Title: Dlat (Dihydrolipoyllysine-residue acetyltransferase component of pyruvate dehydrogenase complex, mitochondrial), Mus musculus [Q8BMF4] (entries 1 to 285 of 570)

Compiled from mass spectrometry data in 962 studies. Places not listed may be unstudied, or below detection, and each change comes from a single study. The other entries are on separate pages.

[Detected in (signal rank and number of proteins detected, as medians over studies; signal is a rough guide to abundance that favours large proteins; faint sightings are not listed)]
- adipose tissue [no. 60 of 6500 (1 study)]
- brown adipose tissue [no. 50 of 3800 (12 studies, middle half 44 to 72)]
- round spermatids [no. 66 of 6100 (2 studies, 62 to 70)]
- sperm [no. 75 of 4200 (3 studies, 39 to 160)]
- left ventricle [no. 83 of 4600 (7 studies, 39 to 160)]
- right ventricle [no. 90 of 4800 (4 studies, 68 to 160)]
- kidney tubules [no. 100 of 6100 (2 studies)]
- muscle-tendon junction [no. 81 of 3400 (1 study)]
- type II pneumocytes [no. 56 of 1600 (1 study)]
- heart [no. 90 of 3300 (40 studies, middle half 78 to 110)]
- left atrium [no. 120 of 5300 (2 studies, 83 to 150)]
- right atrium [no. 120 of 5500 (2 studies, 91 to 150)]
- muscle [no. 98 of 3500 (3 studies, 84 to 150)]
- hippocampal CA pyramidal cell layer [no. 100 of 3800 (1 study)]
- diaphragm [no. 140 of 6100 (1 study)]
- testis [no. 130 of 4800 (10 studies, middle half 110 to 320)]
- subcutaneous white adipose tissue [no. 150 of 6100 (3 studies, 140 to 290)]
- triceps brachii muscle [no. 86 of 2000 (1 study)]
- olfactory bulb [no. 120 of 3600 (3 studies, 110 to 260)]
- cardiomyocytes [no. 78 of 1600 (4 studies, 65 to 110)]
- gonadal white adipocytes [no. 180 of 7600 (1 study)]
- rectus femoris muscle [no. 110 of 2700 (1 study)]
- prefrontal cortex [no. 150 of 5600 (4 studies, 110 to 350)]
- heart left ventricle [no. 110 of 2500 (8 studies, middle half 88 to 130)]
- heart infarct border zone [no. 120 of 2900 (1 study)]
- gastrocnemius muscle [no. 100 of 2300 (8 studies, middle half 99 to 190)]
- extensor digitorum longus muscle [no. 130 of 3400 (2 studies, 110 to 150)]
- skeletal muscle [no. 120 of 3000 (18 studies, middle half 100 to 180)]
- gastric epithelial cells [no. 150 of 4400 (1 study)]
- ventral tegmental area [no. 130 of 3200 (1 study)]
- skeletal muscle fibers [no. 90 of 1500 (3 studies, 44 to 120)]
- soleus muscle [no. 120 of 2700 (9 studies, middle half 81 to 160)]
- dorsal root ganglion [no. 210 of 7900 (3 studies, 200 to 1100)]
- hippocampus [no. 160 of 4100 (49 studies, middle half 120 to 270)]
- Purkinje cells [no. 130 of 2600 (1 study)]
- lung fibroblasts [no. 210 of 7100 (1 study)]
- brain [no. 180 of 4300 (47 studies, middle half 130 to 270)]
- submandibular gland [no. 170 of 3900 (1 study)]
- spinal cord [no. 160 of 3300 (6 studies, 71 to 230)]
- primary neurons [no. 200 of 5000 (2 studies, 190 to 220)]
- intestinal epithelial cells [no. 250 of 7300 (1 study)]
- mixed forebrain culture [no. 170 of 3300 (1 study)]
- corpus callosum [no. 220 of 5100 (2 studies, 120 to 310)]
- forebrain excitatory neurons [no. 210 of 4700 (1 study)]
- astrocytes [no. 260 of 6800 (2 studies, 250 to 270)]
- kidney [no. 220 of 4800 (28 studies, middle half 150 to 280)]
- neural retina [no. 260 of 6200 (2 studies, 210 to 300)]
- tibialis anterior muscle [no. 140 of 1900 (4 studies, 95 to 210)]
- striatum [no. 220 of 4700 (11 studies, middle half 160 to 240)]
- thalamus [no. 240 of 5200 (2 studies, 170 to 300)]
- subcutaneous adipose tissue [no. 270 of 6200 (2 studies, 210 to 330)]
- motor cortex [no. 160 of 2100 (1 study)]
- circle of Willis [no. 220 of 4000 (1 study)]
- visceral adipose tissue [no. 280 of 6300 (2 studies, 250 to 300)]
- dentate gyrus granule cell layer [no. 220 of 3700 (1 study)]
- dentate gyrus [no. 220 of 3800 (2 studies, 200 to 240)]
- forebrain [no. 250 of 4700 (2 studies, 150 to 350)]
- gonadal adipose tissue [no. 290 of 6400 (1 study)]
- cerebellum [no. 220 of 3600 (11 studies, middle half 140 to 330)]
- cerebral cortex [no. 240 of 4400 (16 studies, middle half 130 to 370)]
- hippocampal graft (Homo sapiens with Mus musculus) [no. 330 of 7600 (1 study)]
- pancreatic islets [no. 290 of 5700 (6 studies, 130 to 470)]
- medial prefrontal cortex [no. 190 of 2400 (1 study)]
- spinal cord neural stem cells [no. 290 of 5400 (1 study)]
- brainstem [no. 230 of 3300 (1 study)]
- muscle stem cells [no. 310 of 5900 (2 studies, 96 to 520)]
- mesangial cells [no. 240 of 3500 (1 study)]
- colon epithelium (Mus musculus with Citrobacter rodentium) [no. 320 of 6300 (1 study)]
- midbrain [no. 290 of 5100 (1 study)]
- cortex [no. 240 of 3400 (4 studies, 170 to 1200)]
- Y1 cells [no. 240 of 3400 (1 study)]
- brain endothelial cells [no. 260 of 3700 (6 studies, 220 to 850)]
- hypothalamus [no. 270 of 3900 (9 studies, middle half 160 to 340)]
- frontal cortex [no. 280 of 4200 (3 studies, 200 to 330)]
- kidney glomerulus [no. 400 of 8800 (1 study)]
- thoracic aorta [no. 290 of 4400 (2 studies, 180 to 400)]
- epididymal white adipose tissue [no. 300 of 4800 (5 studies, 190 to 420)]
- hippocampal neurons [no. 370 of 7300 (2 studies, 130 to 610)]
- C2C12 cells [no. 340 of 6100 (2 studies, 260 to 420)]
- intestine [no. 340 of 6000 (4 studies, 280 to 780)]
- stomach [no. 390 of 7700 (3 studies, 240 to 400)]
- reprogrammed hepatocytes [no. 280 of 3800 (1 study)]
- hepatocytes [no. 280 of 3900 (5 studies, 220 to 920)]
- distal colon [no. 350 of 6000 (1 study)]
- aortic root [no. 240 of 2400 (1 study)]
- gonadal white adipose tissue [no. 160 of 1000 (1 study)]
- colon epithelial cells [no. 330 of 4700 (5 studies, 170 to 870)]
- glomerular endothelial cells [no. 310 of 4000 (1 study)]
- quadriceps muscle [no. 280 of 3100 (3 studies, 110 to 460)]
- medial forebrain bundle [no. 190 of 1500 (1 study)]
- cultured hippocampal neurons [no. 330 of 4400 (1 study)]
- aortic arch [no. 210 of 1700 (3 studies, 160 to 570)]
- nucleus accumbens [no. 210 of 1700 (4 studies, 170 to 260)]
- J774A.1 cells [no. 390 of 5900 (1 study)]
- hippocampal slice culture [no. 210 of 1800 (1 study)]
- primary hepatocytes [no. 360 of 4900 (2 studies, 230 to 490)]
- caudate putamen [no. 200 of 1500 (1 study)]
- TtT/GF cells [no. 230 of 2000 (1 study)]
- ventral mesencephalon [no. 200 of 1500 (1 study)]
- lymph node fibroblastic reticular cells [no. 280 of 2800 (1 study)]
- retina [no. 290 of 3000 (16 studies, middle half 220 to 360)]
- lung [no. 380 of 5000 (21 studies, middle half 280 to 660)]
- blastocyst [no. 350 of 4200 (5 studies, 220 to 540)]
- pelvis [no. 430 of 6100 (1 study)]
- oocytes [no. 250 of 2000 (9 studies, middle half 220 to 390)]
- glomerulus [no. 370 of 4200 (5 studies, 140 to 800)]
- proximal colon [no. 440 of 5900 (1 study)]
- CGR8 cells [no. 440 of 6000 (1 study)]
- muscle satellite cells [no. 300 of 2700 (1 study)]
- cancer-associated fibroblasts [no. 430 of 5500 (1 study)]
- small intestine [no. 420 of 5200 (3 studies, 370 to 670)]
- forearm bone [no. 470 of 6400 (1 study)]
- MII oocytes [no. 360 of 3800 (4 studies, 88 to 640)]
- Neuro-2a cells [no. 430 of 5200 (4 studies, 100 to 520)]
- cortical neurons [no. 420 of 4900 (9 studies, middle half 390 to 870)]
- kidney cortex [no. 250 of 1700 (2 studies, 190 to 300)]
- primary myoblasts [no. 420 of 5000 (2 studies, 410 to 440)]
- large intestine [no. 510 of 7300 (1 study)]
- oocytes and preimplantation embryos [no. 310 of 2600 (1 study)]
- jejunum [no. 440 of 5400 (3 studies, 420 to 860)]
- thymus [no. 540 of 7800 (3 studies, 490 to 1000)]
- calvaria [no. 410 of 4600 (1 study)]
- cardiac outflow tract [no. 480 of 6200 (1 study)]
- 8-cell embryo [no. 270 of 1900 (4 studies, 240 to 320)]
- 2-cell embryo [no. 270 of 1800 (2 studies, 250 to 280)]
- tenocytes [no. 490 of 6200 (1 study)]
- cecal submucosal edema [no. 290 of 2100 (1 study)]
- kidney (Mus musculus with Mouse kidney parvovirus) [no. 290 of 2100 (1 study)]
- sciatic nerve [no. 510 of 6400 (5 studies, 340 to 690)]
- late 2-cell embryo [no. 460 of 5200 (2 studies, 320 to 610)]
- morula [no. 320 of 2400 (4 studies, 170 to 360)]
- liver sinusoidal endothelial cells [no. 530 of 6500 (1 study)]
- dendritic cells [no. 150 of 560 (1 study)]
- hepatoma cells [no. 610 of 8600 (1 study)]
- spermatogonia [no. 510 of 5900 (2 studies, 460 to 560)]
- flexor digitorum brevis muscle [no. 270 of 1700 (1 study)]
- germinal vesicle oocytes [no. 410 of 3800 (2 studies, 380 to 440)]
- 4-cell embryo [no. 280 of 1700 (4 studies, 230 to 330)]
- 1-cell embryo [no. 300 of 2000 (2 studies, 270 to 340)]
- neuroblastoma tumor [no. 610 of 8200 (2 studies, 520 to 700)]
- late 1-cell embryo [no. 490 of 5200 (2 studies, 350 to 640)]
- B16-F10 cells [no. 590 of 7400 (1 study)]
- embryo [no. 500 of 5400 (2 studies, 170 to 840)]
- ovary [no. 580 of 6900 (2 studies, 470 to 680)]
- fetal liver HSPCs [no. 430 of 3800 (1 study)]
- spleen B cells [no. 540 of 5900 (2 studies, 480 to 610)]
- intestinal smooth muscle [no. 220 of 960 (1 study)]
- cortical cultures (Mus musculus with Human alphaherpesvirus 1) [no. 450 of 4100 (1 study)]
- fibroblasts [no. 570 of 6400 (2 studies, 470 to 670)]
- AML12 cells [no. 460 of 4100 (3 studies, 360 to 800)]
- C2C12 myotubes [no. 440 of 3700 (4 studies, 190 to 550)]
- RAW264.7 cells [no. 510 of 4900 (5 studies, 270 to 550)]
- GT1-7 cells [no. 450 of 3700 (1 study)]
- small mesenteric artery [no. 240 of 1100 (1 study)]
- liver [no. 500 of 4500 (96 studies, middle half 360 to 630)]
- paw skin [no. 620 of 6900 (2 studies, 440 to 800)]
- mast cells [no. 610 of 6600 (1 study)]
- macrophages [no. 580 of 5500 (2 studies, 420 to 730)]
- skeletal muscle endothelial cells [no. 220 of 810 (1 study)]
- BV-2 cells [no. 610 of 6000 (5 studies, 440 to 1000)]
- intestinal crypts [no. 480 of 3800 (2 studies, 250 to 710)]
- gastruloids [no. 560 of 5000 (1 study)]
- induced regulatory T cells [no. 480 of 3800 (1 study)]
- C2C12 myoblasts [no. 330 of 1700 (1 study)]
- middle cerebral artery [no. 260 of 1100 (1 study)]
- bone marrow-derived dendritic cells (Mus musculus with Murine coronavirus) [no. 400 of 2600 (1 study)]
- intestinal organoids [no. 540 of 4600 (3 studies, 380 to 910)]
- LLC cells [no. 590 of 5500 (1 study)]
- pulmonary artery smooth muscle cells [no. 380 of 2200 (1 study)]
- sublingual gland [no. 500 of 3900 (1 study)]
- cortical cultures [no. 540 of 4200 (1 study)]
- heart endothelial cells [no. 240 of 820 (1 study)]
- lung tumor [no. 590 of 5000 (2 studies, 580 to 600)]
- cecum [no. 550 of 4200 (1 study)]
- osteoclasts [no. 500 of 3400 (1 study)]
- BMA3.1A7 cells [no. 630 of 5500 (1 study)]
- calvarial osteoblasts [no. 590 of 4800 (1 study)]
- Hoxb8 progenitor cells [no. 590 of 4800 (1 study)]
- bEnd.3 cells [no. 640 of 5300 (2 studies, 620 to 650)]
- preosteoclasts [no. 650 of 5600 (1 study)]
- cortical astrocytes [no. 540 of 3900 (2 studies, 520 to 570)]
- IMG microglial cells [no. 770 of 7700 (2 studies, 690 to 860)]
- pancreatic beta cells [no. 460 of 2700 (2 studies, 270 to 640)]
- colon enterocytes [no. 340 of 1500 (1 study)]
- nucleus pulposus [no. 580 of 4300 (1 study)]
- Hoxb8-derived neutrophils [no. 550 of 3900 (1 study)]
- B16 cells [no. 660 of 5600 (1 study)]
- pancreatic cancer cells [no. 750 of 7100 (1 study)]
- aorta [no. 470 of 2800 (6 studies, 130 to 560)]
- pericytes [no. 640 of 5000 (1 study)]
- LM3 cells [no. 690 of 5800 (1 study)]
- trachea [no. 330 of 1300 (1 study)]
- small intestine epithelium [no. 600 of 4200 (2 studies, 370 to 830)]
- colon absorptive progenitor cells [no. 380 of 1600 (1 study)]
- kidney medullary cells [no. 610 of 4200 (1 study)]
- somites [no. 820 of 7500 (1 study)]
- activated B cells [no. 830 of 7800 (2 studies, 760 to 900)]
- colon (Mus musculus with Citrobacter rodentium) [no. 650 of 4700 (1 study)]
- cortico-hippocampal neurons [no. 580 of 3800 (1 study)]
- suprachiasmatic nucleus [no. 370 of 1500 (1 study)]
- metaphase II oocytes [no. 390 of 1600 (1 study)]
- tendon [no. 520 of 3000 (2 studies, 160 to 890)]
- cornea [no. 320 of 1100 (1 study)]
- microglia [no. 730 of 5600 (10 studies, middle half 520 to 1100)]
- liver endothelial cells [no. 620 of 4100 (1 study)]
- preCFU-E bone marrow progenitors [no. 650 of 4400 (1 study)]
- full-grown oocytes [no. 560 of 3200 (2 studies, 360 to 750)]
- MEF cells [no. 710 of 5100 (1 study)]
- embryonic fibroblasts [no. 690 of 4800 (26 studies, middle half 490 to 880)]
- alveolar macrophages [no. 630 of 4000 (1 study)]
- anterior presomitic mesoderm [no. 860 of 7500 (1 study)]
- Hoxb8-derived macrophages [no. 720 of 5100 (2 studies, 570 to 860)]
- cerebral microvessels [no. 480 of 2300 (1 study)]
- ear dermis [no. 440 of 2000 (1 study)]
- liver-recruited macrophages [no. 690 of 4600 (1 study)]
- cortical thymic epithelial cells [no. 550 of 2900 (1 study)]
- colon [no. 600 of 3400 (11 studies, middle half 480 to 700)]
- back skin dermis [no. 450 of 1900 (1 study)]
- lineage-negative bone marrow cells [no. 650 of 4000 (1 study)]
- spleen [no. 870 of 7000 (10 studies, middle half 740 to 1300)]
- glomeruli [no. 1000 of 9700 (1 study)]
- immortalized bone marrow-derived macrophages [no. 690 of 4400 (5 studies, 480 to 3100)]
- NIH-3T3 cells [no. 710 of 4600 (8 studies, middle half 590 to 760)]
- iKras PDAC cells [no. 750 of 5100 (1 study)]
- leukemia stem cells [no. 820 of 6100 (2 studies, 490 to 1200)]
- NCU10K cells [no. 640 of 3600 (1 study)]
- posterior presomitic mesoderm [no. 920 of 7400 (1 study)]
- femur [no. 660 of 3700 (2 studies, 580 to 730)]
- pancreatic epithelial cells [no. 790 of 5400 (1 study)]
- spermatocytes [no. 910 of 7000 (1 study)]
- peritoneal mast cells [no. 750 of 4700 (1 study)]
- blood progenitor cells [no. 990 of 8300 (1 study)]
- peritoneal exudate cells [no. 760 of 4700 (1 study)]
- mIMCD-3 cells [no. 790 of 5100 (2 studies, 730 to 850)]
- back skin [no. 670 of 3600 (1 study)]
- pancreas [no. 780 of 4800 (4 studies, 430 to 990)]
- immortalized macrophages [no. 660 of 3400 (2 studies, 540 to 780)]
- natural killer cells [no. 760 of 4600 (2 studies, 740 to 780)]
- carotid artery [no. 200 of 300 (1 study)]
- cone photoreceptors [no. 380 of 1100 (1 study)]
- colon crypt stem cells [no. 460 of 1600 (1 study)]
- reticulocytes [no. 510 of 2000 (1 study)]
- EpH4 cells [no. 490 of 1800 (1 study)]
- hematopoietic progenitor cells [no. 940 of 6600 (1 study)]
- CD8+ T cells [no. 940 of 6500 (15 studies, middle half 600 to 1200)]
- spinal cord macrophages [no. 1100 of 8400 (1 study)]
- bone marrow-derived dendritic cells [no. 640 of 2900 (2 studies, 380 to 900)]
- lung endothelial cells [no. 360 of 900 (1 study)]
- Hepa 1-6 cells [no. 940 of 6100 (2 studies, 860 to 1000)]
- CLU177 cells [no. 780 of 4100 (1 study)]
- spinal cord stem cell cultures [no. 850 of 4900 (1 study)]
- embryonic stem cells [no. 860 of 4900 (26 studies, middle half 680 to 1000)]
- cytotoxic T cells [no. 990 of 6600 (5 studies, 760 to 1100)]
- neural stem cells [no. 730 of 3600 (4 studies, 330 to 1200)]
- KP-1 cells [no. 740 of 3600 (1 study)]
- skin fibroblasts [no. 920 of 5400 (1 study)]
- renal proximal tubule cells [no. 570 of 2000 (1 study)]
- mini-oocytes [no. 980 of 6000 (1 study)]
- RAW264.7 cells (Mus musculus with Streptococcus suis) [no. 670 of 2800 (1 study)]
- embryonic cerebral cortex [no. 990 of 6200 (2 studies, 590 to 1400)]
- naive CD8+ T cells [no. 870 of 4700 (2 studies, 860 to 880)]
- peritoneal macrophages [no. 1000 of 6800 (1 study)]
- lymph node T cells [no. 1100 of 7000 (1 study)]
- inhibitory forebrain neurons [no. 780 of 3800 (1 study)]
- bone marrow [no. 850 of 4400 (4 studies, 620 to 1200)]
- bone marrow-derived macrophages [no. 760 of 3600 (13 studies, middle half 590 to 890)]
- preMegE bone marrow progenitors [no. 830 of 4200 (1 study)]
- bone marrow monocytes [no. 830 of 4100 (1 study)]
- colon secretory progenitor cells [no. 440 of 1100 (1 study)]
- periodontal ligament [no. 300 of 500 (1 study)]
- 3T3-L1 adipocytes [no. 730 of 3000 (1 study)]
- prostate [no. 750 of 3100 (2 studies, 620 to 880)]
- lacrimal gland [no. 520 of 1500 (1 study)]
- pluripotent stem cells [no. 1100 of 7000 (1 study)]
- superior mesenteric artery [no. 670 of 2400 (1 study)]
- granulosa cells [no. 780 of 3200 (1 study)]
- Pfa1 cells [no. 880 of 4100 (1 study)]
- podocytes [no. 1000 of 5500 (2 studies, 270 to 1800)]
- retinal progenitor cells [no. 950 of 4700 (1 study)]
- head [no. 1100 of 5800 (1 study)]
- NSC-34 cells [no. 1100 of 6300 (1 study)]
- T cells [no. 1000 of 5100 (4 studies, 660 to 1200)]
- cultured microglia [no. 1200 of 7000 (1 study)]
- KPK cells [no. 870 of 3700 (1 study)]
- embryo head [no. 1300 of 7400 (1 study)]